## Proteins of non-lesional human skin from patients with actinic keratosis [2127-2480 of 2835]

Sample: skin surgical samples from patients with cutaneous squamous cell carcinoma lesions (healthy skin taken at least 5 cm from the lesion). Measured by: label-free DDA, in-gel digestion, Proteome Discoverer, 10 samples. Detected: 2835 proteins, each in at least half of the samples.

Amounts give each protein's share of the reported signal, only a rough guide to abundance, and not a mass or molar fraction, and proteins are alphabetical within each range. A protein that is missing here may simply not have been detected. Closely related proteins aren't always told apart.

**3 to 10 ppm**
AARSD1 (Alanyl-tRNA editing protein Aarsd1); ABCF1 (ATP-binding cassette sub-family F member 1); ABHD10 (Palmitoyl-protein thioesterase ABHD10, mitochondrial); ABHD12 (Lysophosphatidylserine lipase ABHD12); ACSL3 (Long-chain-fatty-acid--CoA ligase 3); ACSL5 (Long-chain-fatty-acid--CoA ligase 5); ACSM3 (Acyl-coenzyme A synthetase ACSM3, mitochondrial); ACSM6 (Acyl-coenzyme A synthetase ACSM6, mitochondrial); ACTBL2 (Beta-actin-like protein 2); ACTL6A (Actin-like protein 6A); ADA (Adenosine deaminase); AGTRAP (Type-1 angiotensin II receptor-associated protein); AHSA1 (Activator of 90 kDa heat shock protein ATPase homolog 1); AKAP12 (A-kinase anchor protein 12).
ALDH18A1 (Delta-1-pyrroline-5-carboxylate synthase); ALDH1A2 (Retinal dehydrogenase 2); ALG5 (Dolichyl-phosphate beta-glucosyltransferase); ALOX5AP (Arachidonate 5-lipoxygenase-activating protein); ANK2 (Ankyrin-2); AP1G2 (AP-1 complex subunit gamma-like 2); APOL1 (Apolipoprotein L1); APOL2 (Apolipoprotein L2); APPL2 (DCC-interacting protein 13-beta); ARAP1 (Arf-GAP with Rho-GAP domain, ANK repeat and PH domain-containing protein 1); ARFIP1 (Arfaptin-1); ARHGEF10L (Rho guanine nucleotide exchange factor 10-like protein); ASCC3 (Activating signal cointegrator 1 complex subunit 3); ATG7 (Ubiquitin-like modifier-activating enzyme ATG7).
ATL2 (Atlastin-2); ATP5MF (ATP synthase F(0) complex subunit f, mitochondrial); ATP6AP1 (V-type proton ATPase subunit S1); ATP6V1C1 (V-type proton ATPase subunit C 1); ATRN (Attractin); BCCIP (BRCA2 and CDKN1A-interacting protein); BCKDHB (2-oxoisovalerate dehydrogenase subunit beta, mitochondrial); BCL2L13 (Bcl-2-like protein 13); BIN1 (Myc box-dependent-interacting protein 1); BPGM (Bisphosphoglycerate mutase); BTD (Biotinidase); BYSL (Bystin); C6 (Complement component C6); CBX1 (Chromobox protein homolog 1).
CCAR1 (Cell division cycle and apoptosis regulator protein 1); CCDC6 (Coiled-coil domain-containing protein 6); CCDC80 (Coiled-coil domain-containing protein 80); CCDC93 (Coiled-coil domain-containing protein 93); CCNY (Cyclin-Y); CD1A (T-cell surface glycoprotein CD1a); CDK7 (Cell division protein kinase 7); CERS3 (Ceramide synthase 3); CFHR2 (Complement factor H-related protein 2); CIAO2B (Cytosolic iron-sulfur assembly component 2B); CILP (Cartilage intermediate layer protein 1); CLASP1 (CLIP-associating protein 1); CLIC2 (Chloride intracellular channel protein 2); CLPTM1 (Putative lipid scramblase CLPTM1).
CNOT7 (CCR4-NOT transcription complex subunit 7); COL4A2 (Collagen alpha-2(IV) chain); COMMD9 (COMM domain-containing protein 9); COPG2 (Coatomer subunit gamma-2); COX6B1 (Cytochrome c oxidase subunit 6B1); CPD (Carboxypeptidase D); CPQ (Carboxypeptidase Q); CPSF3 (Cleavage and polyadenylation specificity factor subunit 3); CRIP2 (Cysteine-rich protein 2); CRYBG1 (Beta/gamma crystallin domain-containing protein 1); CSNK2B (Casein kinase II subunit beta); CTNNA2 (Catenin alpha-2); CTSS (Cathepsin S); CUL3 (Cullin-3).
CYP4F22 (Ultra-long-chain fatty acid omega-hydroxylase); DCTPP1 (dCTP pyrophosphatase 1); DDRGK1 (DDRGK domain-containing protein 1); DDX27 (Probable ATP-dependent RNA helicase DDX27); DDX60 (Probable ATP-dependent RNA helicase DDX60); DEF6 (Differentially expressed in FDCP 6 homolog); DHRS11 (Dehydrogenase/reductase SDR family member 11); DIP2B (Disco-interacting protein 2 homolog B); DNAJA2 (DnaJ homolog subfamily A member 2); DNAJA3 (DnaJ homolog subfamily A member 3, mitochondrial); DNAJC3 (DnaJ homolog subfamily C member 3); DNAJC5 (DnaJ homolog subfamily C member 5); DNAJC9 (DnaJ homolog subfamily C member 9); DPM1 (Dolichol-phosphate mannosyltransferase subunit 1).
ECHDC2 (Enoyl-CoA hydratase domain-containing protein 2, mitochondrial); EFNB1 (Ephrin-B1); EIF2B5 (Translation initiation factor eIF2B subunit epsilon); EIF3J (Eukaryotic translation initiation factor 3 subunit J); EIF4B (Eukaryotic translation initiation factor 4B); ELOB (Elongin-B); EMC2 (ER membrane protein complex subunit 2); EMD (Emerin); ENDOU (Uridylate-specific endoribonuclease); ERLIN1 (Erlin-1); EXOC3 (Exocyst complex component 3); EXOSC4 (Exosome complex component RRP41); F12 (Coagulation factor XII); F8A1 (40-kDa huntingtin-associated protein).
FAF2 (FAS-associated factor 2); FAM114A1 (Protein NOXP20); FAM3C (Protein FAM3C); FBXO2 (F-box only protein 2); FKBP10 (Peptidyl-prolyl cis-trans isomerase FKBP10); FKBP11 (Peptidylprolyl isomerase); FKBP9 (Peptidyl-prolyl cis-trans isomerase FKBP9); FMNL1 (Formin-like protein 1); FRYL (Protein furry homolog-like); FUNDC2 (FUN14 domain-containing protein 2); FXR1 (Fragile X mental retardation syndrome-related protein 1); GALK2 (N-acetylgalactosamine kinase); GBF1 (Golgi-specific brefeldin A-resistance guanine nucleotide exchange factor 1); GHDC (GH3 domain-containing protein).
GK3 (Glycerol kinase 3); GPHN (Gephyrin); GTF3C4 (General transcription factor 3C polypeptide 4); H1-4 (Histone H1.4); H3BN98 (40S ribosomal protein S15a); HACL1 (2-hydroxyacyl-CoA lyase 1); HDAC2 (Histone deacetylase 2); HEATR1 (HEAT repeat-containing protein 1); HLA-A (HLA class I histocompatibility antigen, A alpha chain); HLA-DPA1 (HLA class II histocompatibility antigen, DP alpha 1 chain); HLA-DQA1 (HLA class II histocompatibility antigen, DQ alpha 1 chain); HLA-DQB1 (HLA class II histocompatibility antigen, DQ beta 1 chain); HLA-DRB1 (HLA class II histocompatibility antigen, DRB1 beta chain); HMCN1 (Hemicentin-1).
HPGDS (Hematopoietic prostaglandin D synthase); HPR (Haptoglobin-related protein); HSD17B2 (17-beta-hydroxysteroid dehydrogenase type 2); HSPB6 (Heat shock protein beta-6); IFIT3 (Interferon-induced protein with tetratricopeptide repeats 3); IGF2R (Cation-independent mannose-6-phosphate receptor); IGFALS (Insulin-like growth factor-binding protein complex acid labile subunit); IGHV4-30-2 (Immunoglobulin heavy variable 4-30-2); IGKV3-15 (Immunoglobulin kappa variable 3-15); IGLV9-49 (Immunoglobulin lambda variable 9-49); IKBKG (NF-kappa-B essential modulator); INPP1 (Inositol polyphosphate 1-phosphatase); IRF6 (Interferon regulatory factor 6); ISG15 (Ubiquitin-like protein ISG15).
ISLR (Immunoglobulin superfamily-containing leucine-rich repeat protein); ISYNA1 (Inositol-3-phosphate synthase 1); ITGA1 (Integrin alpha-1); ITGA3 (Integrin alpha-3); ITGA5 (Integrin alpha-5); ITIH5 (Inter-alpha (Globulin) inhibitor H5, isoform CRA_e); ITPR3 (Inositol 1,4,5-trisphosphate-gated calcium channel ITPR3); KLC1 (Kinesin light chain); KLK6 (Kallikrein-6); KLK7 (Kallikrein-7); KPNA1 (Importin subunit alpha-5); KRT28 (Keratin, type I cytoskeletal 28); KRT31 (Keratin, type I cuticular Ha1); KYNU (Kynureninase).
LACTB2 (Endoribonuclease LACTB2); LANCL2 (LanC-like protein 2); LARP1B (La-related protein 1B); LDHD (Probable D-lactate dehydrogenase, mitochondrial); LIPA (Lysosomal acid lipase/cholesteryl ester hydrolase); LPA (Apolipoprotein(a)); LRPAP1 (Alpha-2-macroglobulin receptor-associated protein); LRRC1 (Leucine-rich repeat-containing protein 1); LRRC40 (Leucine-rich repeat-containing protein 40); LSP1 (Lymphocyte-specific protein 1); LY6G6C (Lymphocyte antigen 6 complex locus protein G6c); M6PR (Cation-dependent mannose-6-phosphate receptor); MAP3K20 (Mitogen-activated protein kinase kinase kinase 20); MAPK13 (Mitogen-activated protein kinase 13).
MAPK14 (Mitogen-activated protein kinase 14); MCM2 (DNA replication licensing factor MCM2); MCM4 (DNA helicase); MCM5 (DNA helicase); METAP2 (Methionine aminopeptidase 2); MMP2 (72 kDa type IV collagenase); MMP9 (Matrix metalloproteinase-9); MMS19 (MMS19 nucleotide excision repair protein homolog); MNDA (Myeloid cell nuclear differentiation antigen); MON2 (Protein MON2 homolog); MRE11 (Double-strand break repair protein MRE11); MRPL1 (Large ribosomal subunit protein uL1m); MRPL37 (39S ribosomal protein L37, mitochondrial); MRPL38 (Large ribosomal subunit protein mL38).
MRPL39 (39S ribosomal protein L39, mitochondrial); MRPS22 (Small ribosomal subunit protein mS22); MRPS23 (28S ribosomal protein S23, mitochondrial); MRPS35 (Small ribosomal subunit protein mS35); MTREX (Exosome RNA helicase MTR4); MTX1 (Metaxin-1); MUC1 (Mucin-1); MX1 (Interferon-induced GTP-binding protein Mx1); MYO5A (Unconventional myosin-Va); NADSYN1 (Glutamine-dependent NAD(+) synthetase); NCALD (Neurocalcin-delta); NCF2 (Neutrophil cytosol factor 2); NDUFA10 (NADH dehydrogenase [ubiquinone] 1 alpha subcomplex subunit 10, mitochondrial); NDUFA11 (NADH dehydrogenase [ubiquinone] 1 alpha subcomplex subunit 11).
NDUFA12 (NADH dehydrogenase [ubiquinone] 1 alpha subcomplex subunit 12); NDUFA2 (NADH dehydrogenase [ubiquinone] 1 alpha subcomplex subunit 2); NDUFB8 (NADH dehydrogenase [ubiquinone] 1 beta subcomplex subunit 8, mitochondrial); NHLRC2 (NHL repeat-containing protein 2); NPEPL1 (Probable aminopeptidase NPEPL1); NPL (N-acetylneuraminate lyase); NRAS (GTPase NRas); NRP1 (Neuropilin); NTMT1 (N-terminal Xaa-Pro-Lys N-methyltransferase 1); NUCB2 (Nucleobindin-2); NUDT4 (Diphosphoinositol polyphosphate phosphohydrolase 2); NUP133 (Nuclear pore complex protein Nup133); NUP88 (Nuclear pore complex protein Nup88); NUP98 (Nuclear pore complex protein Nup98-Nup96).
OAS2 (2'-5'-oligoadenylate synthase 2); OSBPL1A (Oxysterol-binding protein-related protein 1); P3H1 (Prolyl 3-hydroxylase 1); PAPSS1 (Bifunctional 3'-phosphoadenosine 5'-phosphosulfate synthase 1); PCCA (Propionyl-CoA carboxylase alpha chain, mitochondrial); PCYT2 (CTP:phosphoethanolamine cytidylyltransferase); PDGFRB (Platelet-derived growth factor receptor beta); PDIA5 (Protein disulfide-isomerase A5); PDP1 ([Pyruvate dehydrogenase [acetyl-transferring]]-phosphatase 1, mitochondrial); PDPR (Pyruvate dehydrogenase phosphatase regulatory subunit, mitochondrial); PDS5B (Sister chromatid cohesion protein PDS5 homolog B); PELP1 (Proline-, glutamic acid- and leucine-rich protein 1); PERP (p53 apoptosis effector related to PMP-22); PEX16 (Peroxisomal membrane protein PEX16).
PI16 (Peptidase inhibitor 16); PIK3R4 (Phosphoinositide 3-kinase regulatory subunit 4); PIN1 (Peptidyl-prolyl cis-trans isomerase NIMA-interacting 1); PIR (Pirin); PITPNA (Phosphatidylinositol transfer protein alpha isoform); PITRM1 (Pitrilysin metalloproteinase 1); PLA2G4A (Cytosolic phospholipase A2); PLA2G4F (Cytosolic phospholipase A2 zeta); PLBD2 (Putative phospholipase B-like 2); PLCB3 (1-phosphatidylinositol 4,5-bisphosphate phosphodiesterase beta-3); PLCG2 (1-phosphatidylinositol 4,5-bisphosphate phosphodiesterase gamma-2); PMPCB (Mitochondrial-processing peptidase subunit beta); PPIC (Peptidyl-prolyl cis-trans isomerase C); PPP2CA (Serine/threonine-protein phosphatase 2A catalytic subunit alpha isoform).
PPP2R5A (Serine/threonine-protein phosphatase 2A 56 kDa regulatory subunit alpha isoform); PRCP (Lysosomal Pro-X carboxypeptidase); PRNP (Major prion protein); PRPH (Peripherin); PRPS2 (Ribose-phosphate pyrophosphokinase 2); PRPSAP2 (Phosphoribosyl pyrophosphate synthase-associated protein 2); PRTN3 (Myeloblastin); PSMG1 (Proteasome assembly chaperone 1); PSPH (O-phosphoserine phosphohydrolase); PTGIS (Prostacyclin synthase); PTGR2 (Prostaglandin reductase 2); PTK6 (Protein-tyrosine kinase 6); PTPRA (Receptor-type tyrosine-protein phosphatase alpha); PTRH2 (Aminoacyl-tRNA hydrolase).
PURB (Transcriptional regulator protein Pur-beta); QNG1 (Queuosine 5'-phosphate N-glycosylase/hydrolase); QSOX1 (Sulfhydryl oxidase 1); RAB12 (Ras-related protein Rab-12); RAB31 (Ras-related protein Rab-31); RAB38 (Ras-related protein Rab-38); RABEP2 (Rab GTPase-binding effector protein 2); RABGGTA (Geranylgeranyl transferase type-2 subunit alpha); RAD21 (Double-strand-break repair protein rad21 homolog); RAP1B (Ras-related protein Rap-1b); RBBP7 (Histone-binding protein RBBP7); RBM4 (RNA-binding protein 4); RCC1 (Regulator of chromosome condensation); RENBP (GlcNAc 2-epimerase).
RHOC (Rho-related GTP-binding protein RhoC); RIC8A (Chaperone Ric-8A); RIDA (2-iminobutanoate/2-iminopropanoate deaminase); RNMT (mRNA (guanine-N(7))-methyltransferase); RUFY1 (RUN and FYVE domain-containing protein 1); S100A14 (Protein S100-A14); SARS2 (Seryl-tRNA synthetase); SCEL (Sciellin); SCFD2 (Sec1 family domain-containing protein 2); SCRN1 (Secernin-1); SEC11C (Signal peptidase complex catalytic subunit SEC11C); SEC23B (Protein transport protein Sec23B); SEC24B (Protein transport protein Sec24B); SEL1L (Protein sel-1 homolog 1).
SETD3 (Actin-histidine N-methyltransferase); SIGLEC1 (Sialoadhesin); SLC1A4 (Neutral amino acid transporter A); SLC25A22 (Mitochondrial glutamate carrier 1); SLC27A4 (Long-chain fatty acid transport protein 4); SLIT3 (Slit homolog 3 protein); SMYD5 (Protein-lysine N-trimethyltransferase SMYD5); SNAPIN (SNARE-associated protein Snapin); SNRPA1 (U2 small nuclear ribonucleoprotein A'); SNRPB2 (U2 small nuclear ribonucleoprotein B''); SON (Protein SON); SRP14 (Signal recognition particle 14 kDa protein); SRP72 (Signal recognition particle subunit SRP72); SRRM1 (Serine/arginine repetitive matrix protein 1).
STAM2 (Signal transducing adapter molecule 2); STAT2 (Signal transducer and activator of transcription 2); STAT5B (Signal transducer and activator of transcription 5B); STK24 (Serine/threonine-protein kinase 24); SULT1A4 (Sulfotransferase 1A4); SUOX (Sulfite oxidase, mitochondrial); SYK (Tyrosine-protein kinase SYK); SYNPO2 (Synaptopodin-2); TBC1D15 (TBC1 domain family member 15); TBC1D9B (TBC1 domain family member 9B); TBL2 (Transducin beta-like protein 2); TFAP2B (Transcription factor AP-2-beta); TGFB1I1 (Transforming growth factor beta-1-induced transcript 1 protein); TGM2 (Protein-glutamine gamma-glutamyltransferase 2).
TGOLN2 (Trans-Golgi network integral membrane protein 2); THBS2 (Thrombospondin-2); THOC2 (THO complex subunit 2); THRAP3 (Thyroid hormone receptor-associated protein 3); TIMM50 (Mitochondrial import inner membrane translocase subunit TIM50); TIPRL (TIP41-like protein); TJP1 (Tight junction protein ZO-1); TLCD4 (TLC domain-containing protein 4); TMBIM1 (Protein lifeguard 3); TMCO1 (Calcium load-activated calcium channel); TMED7-TICAM2 (Protein TMED7-TICAM2); TMEM165 (Putative divalent cation/proton antiporter TMEM165); TMEM245 (Transmembrane protein 245); TMEM40 (Transmembrane protein 40).
TMEM50A (Transmembrane protein 50A); TNPO2 (Transportin-2); TNXB (Tenascin-X); TOMM40 (Mitochondrial import receptor subunit TOM40 homolog); TREX2 (Three prime repair exonuclease 2); TRIM21 (E3 ubiquitin-protein ligase TRIM21); TRIM47 (E3 ubiquitin-protein ligase TRIM47); TRNT1 (CCA tRNA nucleotidyltransferase 1, mitochondrial); TTC38 (Tetratricopeptide repeat protein 38); TUBAL3 (Tubulin alpha chain-like 3); TUBG1 (Tubulin gamma-1 chain); UAP1L1 (UDP-N-acetylhexosamine pyrophosphorylase-like protein 1); UBE2L6 (Ubiquitin/ISG15-conjugating enzyme E2 L6); UBQLN1 (Ubiquilin-1).
UBXN4 (UBX domain-containing protein 4); UBXN6 (UBX domain-containing protein 6); USP24 (Ubiquitin carboxyl-terminal hydrolase 24); USP39 (Ubiquitin carboxyl-terminal hydrolase 39); VAC14 (Protein VAC14 homolog); VASN (Vasorin); VPS18 (Vacuolar protein sorting-associated protein 18 homolog); VPS26C (Vacuolar protein sorting-associated protein 26C); VPS45 (Vacuolar protein sorting-associated protein 45); VPS50 (Syndetin); VPS51 (Vacuolar protein sorting-associated protein 51 homolog); VPS52 (Vacuolar protein sorting-associated protein 52 homolog); VSNL1 (Visinin-like protein 1); WBP2 (WW domain-binding protein 2).
WDFY1 (WD repeat and FYVE domain-containing protein 1); WDR3 (WD repeat-containing protein 3); YARS2 (Tyrosine--tRNA ligase); ZG16B (Zymogen granule protein 16 homolog B).